**DERL1 (Derlin-1), Homo sapiens (entries 1 to 235 of 707)**

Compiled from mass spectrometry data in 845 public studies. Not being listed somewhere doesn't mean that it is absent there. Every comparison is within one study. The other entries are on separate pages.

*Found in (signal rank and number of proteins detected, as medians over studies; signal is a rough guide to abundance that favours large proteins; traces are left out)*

- jejunal enteroids	no. 210 of 6700 (1 study)
- NCI-H660 cells	no. 400 of 9500 (1 study)
- jejunal mucosa	no. 350 of 6400 (1 study)
- SK-BR-3 cells	no. 330 of 5600 (3 studies, 210 to 1400)
- jejunal enterocytes	no. 360 of 6200 (1 study)
- induced hepatocytes	no. 350 of 5900 (1 study)
- gastric tumor tissue	no. 200 of 1500 (1 study)
- iPSC-derived endothelial cells	no. 620 of 6700 (1 study)
- KURAMOCHI cells	no. 580 of 5100 (1 study)
- H441 cells	no. 770 of 7600 (3 studies, 520 to 1600)
- bile duct	no. 640 of 4600 (1 study)
- PEO1 cells	no. 780 of 6300 (1 study)
- HSC-6 cells	no. 560 of 3200 (1 study)
- H1944 cells	no. 510 of 2700 (1 study)
- 2-cell embryo	no. 810 of 6100 (1 study)
- dermal fibroblasts	no. 790 of 5700 (5 studies, 740 to 1800)
- SCC-25 cells	no. 610 of 3300 (1 study)
- D283 Med cells	no. 1000 of 9600 (1 study)
- cultured cancer cells	no. 1000 of 8300 (1 study)
- OV231 cells	no. 940 of 7200 (1 study)
- gastric tumor tissue immune cells	no. 450 of 1600 (1 study)
- AC16 cells	no. 900 of 6500 (2 studies, 700 to 1100)
- OE33 cells	no. 890 of 5500 (1 study)
- blood outgrowth endothelial cells	no. 1100 of 8300 (1 study)
- HEL cells	no. 910 of 5500 (1 study)
- medulloblastoma tumor	no. 1100 of 8300 (1 study)
- low-grade serous ovarian cancer cells	no. 720 of 3400 (1 study)
- adrenal gland	no. 1000 of 6900 (2 studies, 940 to 1100)
- germinal vesicle oocytes	no. 980 of 6000 (1 study)
- JHOC-5 cells	no. 1100 of 6900 (2 studies, 960 to 1100)
- diffuse intrinsic pontine glioma cells	no. 650 of 2600 (1 study)
- kidney endothelial cells	no. 1200 of 8500 (1 study)
- gastric tumor stroma	no. 520 of 1500 (1 study)
- CD4+ T cells	no. 1200 of 7700 (2 studies, 500 to 1900)
- valve interstitial cells	no. 1200 of 7600 (1 study)
- liver endothelial cells	no. 1200 of 8400 (1 study)
- HT-29 cells	no. 1200 of 7100 (6 studies, 300 to 2400)
- MNT-1 cells	no. 1100 of 5800 (2 studies, 930 to 1200)
- LP-1 cells	no. 1300 of 8100 (1 study)
- colorectal adenoma	no. 1000 of 5200 (2 studies, 1000 to 1100)
- NIH:OVCAR-3 cells	no. 1000 of 4900 (1 study)
- H1299 cells	no. 1300 of 7300 (3 studies, 600 to 1800)
- PC-3 cells	no. 1100 of 5800 (10 studies, middle half 790 to 1700)
- MEG-01 cells	no. 1300 of 7300 (2 studies, 1000 to 1500)
- NUGC-4 cells	no. 720 of 2300 (1 study)
- cultured adipocytes	no. 1200 of 6000 (1 study)
- PSN1 cells	no. 1400 of 8900 (1 study)
- lung endothelial cells	no. 1400 of 8500 (1 study)
- brain endothelial cells	no. 1400 of 8500 (1 study)
- Calu-3 cells	no. 1300 of 7400 (2 studies, 610 to 2100)
- OVSAHO cells	no. 1100 of 5000 (1 study)
- MDA-MB-415 cells	no. 1000 of 4000 (1 study)
- Flp-In T-REx 293 cells	no. 1500 of 8300 (1 study)
- cardiac endothelial cells	no. 1500 of 8400 (1 study)
- SaOS-2 cells	no. 1400 of 7000 (1 study)
- HEK293A cells	no. 1100 of 4400 (1 study)
- KM12 cells	no. 1400 of 6700 (1 study)
- glioma stem cells	no. 1200 of 5300 (2 studies, 1000 to 1400)
- CaOV3 cells	no. 1200 of 5000 (1 study)
- rectal cancer	no. 1100 of 4000 (1 study)
- Calu-3 cells (Homo sapiens with Severe acute respiratory syndrome coronavirus 2)	no. 1500 of 7400 (3 studies, 640 to 2400)
- subcutaneous adipose tissue	no. 1200 of 4800 (2 studies, 850 to 1500)
- BE(2)-C cells	no. 1500 of 7400 (1 study)
- MCF-7 cells	no. 1100 of 4400 (26 studies, middle half 750 to 1600)
- Merkel cell carcinoma xenograft tumor (Homo sapiens with Mus musculus)	no. 1800 of 11000 (1 study)
- aortic endothelial cells	no. 1600 of 8600 (1 study)
- LPS141 cells	no. 1400 of 6600 (1 study)
- NCI-H292 cells	no. 1400 of 6000 (1 study)
- liver sinusoidal endothelial cells	no. 1500 of 6800 (1 study)
- iPSC-derived neurons	no. 1500 of 7500 (4 studies, 1100 to 2300)
- DU145 cells	no. 1400 of 6200 (2 studies, 850 to 1900)
- MFM223 and MDA-MB-231 cells	no. 1500 of 6900 (1 study)
- lung adenocarcinoma cells	no. 1500 of 7100 (2 studies, 880 to 2100)
- hepatic stellate cells	no. 1400 of 6400 (1 study)
- dentate gyrus	no. 1300 of 4900 (1 study)
- adipocytes	no. 1100 of 3700 (2 studies, 640 to 1600)
- ES-2 cells	no. 1300 of 4800 (1 study)
- head and neck squamous cell carcinoma tumor	no. 1700 of 9200 (1 study)
- limbal epithelial stem cells	no. 1200 of 4100 (1 study)
- intestinal organoid monolayers (Homo sapiens with microbial community)	no. 1400 of 6300 (1 study)
- articular chondrocytes	no. 1600 of 7200 (1 study)
- Huh7 cells (Homo sapiens with Dengue virus)	no. 780 of 1800 (1 study)
- KM12SM cells	no. 1500 of 6700 (1 study)
- prostate cancer organoids	no. 1500 of 7100 (1 study)
- monocyte-derived macrophages	no. 1400 of 5700 (6 studies, 610 to 2900)
- UMRC-2 cells	no. 910 of 2400 (1 study)
- blood	no. 1100 of 3400 (1 study)
- A549 cells (Homo sapiens with Influenza A virus)	no. 1700 of 8600 (3 studies, 1600 to 3600)
- MV4-11 cells	no. 1500 of 6300 (6 studies, 580 to 3600)
- HCT-15 cells	no. 1400 of 5400 (1 study)
- trophectoderm-like cells	no. 1800 of 8600 (1 study)
- OE19 cells	no. 1100 of 3200 (1 study)
- primary hepatocytes	no. 1400 of 5400 (2 studies, 1300 to 1500)
- granulosa cells	no. 1400 of 5200 (2 studies, 1200 to 1600)
- colorectal cancer organoids	no. 1600 of 6400 (1 study)
- U-87 MG cells	no. 1700 of 7400 (3 studies, 960 to 2500)
- fibroblasts	no. 1400 of 4700 (3 studies, 940 to 1600)
- liver spheroids	no. 1500 of 5900 (1 study)
- CD8+ CAR-T cells	no. 1600 of 6400 (1 study)
- IMR-90 cells	no. 1700 of 7500 (1 study)
- A431 cells	no. 1800 of 7900 (3 studies, 1500 to 1900)
- SW1463 cells	no. 1900 of 8600 (1 study)
- prostate cancer cells	no. 1900 of 8400 (2 studies, 1500 to 2200)
- glioblastoma stem cells	no. 1100 of 2900 (2 studies, 730 to 1500)
- amniotic fluid cells	no. 1100 of 2700 (1 study)
- MOLM-13 cells	no. 1800 of 7600 (2 studies, 1300 to 2300)
- iPSC-derived cardiomyocyte differentiation culture	no. 1400 of 4400 (1 study)
- pluripotent stem cells	no. 1500 of 5600 (1 study)
- OPM-2 cells	no. 1900 of 8100 (1 study)
- HCC1937 cells	no. 1300 of 4100 (1 study)
- cardiac fibroblasts	no. 1300 of 3900 (1 study)
- RD cells	no. 1800 of 7700 (2 studies, 1800 to 1900)
- macrophages	no. 1300 of 3600 (2 studies, 710 to 1800)
- neural stem cells	no. 1900 of 8400 (2 studies, 1600 to 2200)
- MKN45 cells	no. 1000 of 2400 (1 study)
- CD4+ CAR-T cells	no. 1500 of 5100 (1 study)
- Panc-1 cells	no. 1800 of 7200 (4 studies, 1100 to 3600)
- Jurkat cells	no. 1700 of 6800 (11 studies, middle half 1500 to 3100)
- oocytes	no. 920 of 1900 (1 study)
- IGROV1 cells	no. 1500 of 5200 (1 study)
- medulloblastoma	no. 1900 of 7700 (2 studies, 1100 to 2700)
- OVCAR-3 cells	no. 2000 of 8700 (2 studies, 1000 to 3000)
- Huh1 cells	no. 1700 of 5900 (2 studies, 1200 to 2100)
- myotubes	no. 1500 of 4800 (1 study)
- OV81.2 cells	no. 1800 of 7200 (1 study)
- iPSC-derived astrocytes	no. 1800 of 6900 (3 studies, 1600 to 1900)
- HMy2.C1R cells	no. 1900 of 7700 (1 study)
- umbilical vein endothelial cells	no. 1700 of 5900 (3 studies, 1600 to 2500)
- Caki-1 cells	no. 1000 of 2200 (1 study)
- patient-derived tumoroids	no. 1800 of 6600 (1 study)
- cholangiocytes	no. 1900 of 7500 (1 study)
- Huh7 cells (Homo sapiens with Poliovirus)	no. 940 of 1800 (1 study)
- HaCaT cells	no. 2100 of 9000 (2 studies, 1600 to 2600)
- HUVEC	no. 1900 of 7500 (4 studies, 950 to 4100)
- CuFi-5 cells	no. 1400 of 3700 (1 study)
- intestine	no. 1100 of 2600 (1 study)
- RT-112 cells	no. 1100 of 2600 (1 study)
- EGI-1 cells	no. 1700 of 5800 (1 study)
- endothelial colony forming cells	no. 2100 of 8300 (1 study)
- A375R cells	no. 1700 of 5600 (1 study)
- microglia	no. 1900 of 7200 (1 study)
- iPSC-derived dopaminergic neurons	no. 2100 of 8800 (1 study)
- pheochromocytoma cells	no. 1400 of 3600 (1 study)
- A549-ACE2 cells (Homo sapiens with Severe acute respiratory syndrome-related coronavirus)	no. 1700 of 5700 (1 study)
- chronic lymphocytic leukemia cells	no. 1500 of 4000 (2 studies, 880 to 2000)
- sputum	no. 1200 of 2600 (1 study)
- colon goblet cells	no. 1900 of 6800 (1 study)
- exocrine pancreas	no. 1800 of 5800 (2 studies, 1300 to 2200)
- CD8+ T cell clones	no. 1200 of 2800 (1 study)
- skin organoid epidermis	no. 1900 of 7100 (1 study)
- breast tumor	no. 1500 of 4100 (5 studies, 740 to 1900)
- QBI-293 cells	no. 1900 of 7000 (1 study)
- T47D cells	no. 1400 of 3700 (4 studies, 1200 to 1700)
- U2OS cells	no. 1600 of 4700 (18 studies, middle half 1000 to 1900)
- Huh7 cells (Homo sapiens with Zika virus)	no. 990 of 1800 (1 study)
- MCF10A cells	no. 1900 of 6300 (7 studies, 1100 to 2100)
- SK-N-BE(2) cells	no. 1900 of 6600 (2 studies, 1300 to 2500)
- transplanted colon organoids	no. 1600 of 4700 (1 study)
- N/TERT-1 keratinocytes	no. 1900 of 6900 (1 study)
- SW1710 cells	no. 1200 of 2500 (1 study)
- NCI-H2030 cells	no. 1800 of 5600 (2 studies, 1500 to 2000)
- colon organoids	no. 2000 of 7500 (1 study)
- LNCaP cells	no. 1900 of 6300 (4 studies, 1300 to 2300)
- EA.hy926 cells	no. 2100 of 7900 (2 studies, 1500 to 2700)
- liver	no. 1700 of 4800 (15 studies, middle half 1300 to 2000)
- esophagus	no. 1500 of 3800 (2 studies, 1200 to 1800)
- Burkitt lymphoma tumor	no. 1700 of 4900 (1 study)
- HPAF-II cells	no. 1700 of 4900 (1 study)
- skin tumor	no. 2000 of 6500 (1 study)
- induced neurons	no. 1900 of 5900 (5 studies, 1700 to 5100)
- CD8+ T cells	no. 1300 of 2900 (1 study)
- HFF-1 cells	no. 1700 of 4700 (4 studies, 1000 to 2900)
- iPSC-derived macrophages	no. 1800 of 5300 (3 studies, 880 to 2900)
- DLD-1 cells	no. 2200 of 7800 (4 studies, 1500 to 3300)
- iPSC-derived cardiomyocytes	no. 2000 of 6500 (3 studies, 1500 to 2100)
- OMM2.3 cells	no. 1400 of 3300 (1 study)
- VM-Cub-1 cells	no. 1200 of 2400 (1 study)
- induced pluripotent stem cells	no. 2200 of 7500 (16 studies, middle half 1700 to 3400)
- hepatocytes	no. 1500 of 3500 (7 studies, 960 to 2000)
- MM1 cells	no. 1900 of 5600 (6 studies, 1100 to 3500)
- iPSC-derived midbrain dopaminergic neurons	no. 2100 of 6800 (2 studies, 1800 to 2400)
- bone marrow plasma cells	no. 1800 of 4900 (2 studies, 500 to 3100)
- glioblastoma primary cells	no. 1400 of 3200 (1 study)
- Tig120 fibroblasts	no. 1500 of 3500 (1 study)
- placental villi	no. 1500 of 3200 (1 study)
- HSMM-C3 cells	no. 1700 of 4100 (1 study)
- EBC-1 cells	no. 2200 of 7100 (1 study)
- ovarian carcinoma	no. 1700 of 4400 (1 study)
- A2780 cells	no. 2200 of 7300 (3 studies, 1600 to 3800)
- Huh7 cells	no. 2200 of 7300 (10 studies, middle half 1600 to 2700)
- HFE145 cells	no. 1300 of 2400 (1 study)
- placenta barrier model	no. 2200 of 7000 (1 study)
- KM12C cells	no. 2200 of 6800 (1 study)
- T cells	no. 1700 of 4200 (6 studies, 1000 to 2500)
- SK-OV-3 cells	no. 1800 of 4900 (2 studies, 1300 to 2300)
- A549 cells (Homo sapiens with Severe acute respiratory syndrome coronavirus 2)	no. 2000 of 5500 (2 studies, 920 to 3000)
- AGS cells	no. 1900 of 5300 (3 studies, 1800 to 2100)
- RH36 cells	no. 1700 of 4300 (1 study)
- PNT1A cells	no. 2000 of 5300 (1 study)
- skeletal muscle	no. 1500 of 3100 (6 studies, 1400 to 3300)
- SK-MEL-2 cells	no. 2200 of 6600 (1 study)
- NCI-H23 cells	no. 2100 of 6100 (2 studies, 1700 to 2500)
- Ramos cells	no. 2200 of 6600 (3 studies, 1200 to 4100)
- HEK293 cells	no. 2300 of 7100 (31 studies, middle half 1700 to 2600)
- A549 cells (Homo sapiens with Influenza B virus)	no. 2000 of 5300 (1 study)
- epithelial cells	no. 1500 of 2900 (1 study)
- MKL-1 cells (Homo sapiens with Merkel cell polyomavirus)	no. 1700 of 3900 (1 study)
- 3D bone model	no. 1600 of 3300 (1 study)
- SK-HEP-1 cells	no. 1700 of 3600 (1 study)
- HFF-1 cells (Homo sapiens with Monkeypox virus)	no. 1500 of 3000 (1 study)
- THP-1 cells (Homo sapiens with Mycobacterium marinum)	no. 1500 of 3100 (1 study)
- HMC3 cells	no. 2500 of 8100 (2 studies, 780 to 4200)
- RMG-1 cells	no. 1400 of 2500 (1 study)
- U251 cells	no. 2100 of 5400 (3 studies, 1500 to 2500)
- KBM-7 cells	no. 2400 of 7500 (1 study)
- HFF-1 cells (Homo sapiens with Human betaherpesvirus 5)	no. 2000 of 5100 (1 study)
- SNU-387 cells	no. 2200 of 6300 (2 studies, 2200 to 2300)
- glioblastoma cells	no. 2200 of 6400 (5 studies, 1000 to 4800)
- pancreas	no. 2200 of 6200 (3 studies, 1400 to 2700)
- brain microvascular endothelial cells	no. 2000 of 4900 (5 studies, 1900 to 2800)
- iPSC-derived midbrain progenitor cells	no. 2300 of 6700 (1 study)
- HEK293T cells	no. 2300 of 6300 (24 studies, middle half 1900 to 3100)
- pancreatic islets	no. 2200 of 5800 (2 studies, 1100 to 3200)
- 22Rv1 cells	no. 2300 of 6300 (4 studies, 1500 to 2800)
- bone marrow mesenchymal stromal cells	no. 2000 of 4800 (2 studies, 860 to 3100)
- BLM cells	no. 2500 of 7700 (1 study)
- LUHMES cells	no. 2000 of 4700 (2 studies, 1400 to 2500)
- BJ fibroblasts	no. 1400 of 2500 (1 study)
- A549 cells	no. 2400 of 6700 (20 studies, middle half 1400 to 2800)
- THP-1 cells	no. 2200 of 5900 (13 studies, middle half 1800 to 3100)
- placental villi (Homo sapiens with Zika virus)	no. 1600 of 3200 (1 study)
- H460 cells	no. 2400 of 6500 (1 study)
- UM-UC-3 cells	no. 1900 of 4100 (2 studies, 1700 to 2000)
- embryonic stem cells	no. 2500 of 7200 (3 studies, 2400 to 5900)
- pancreatic duct-like organoids	no. 1900 of 4200 (1 study)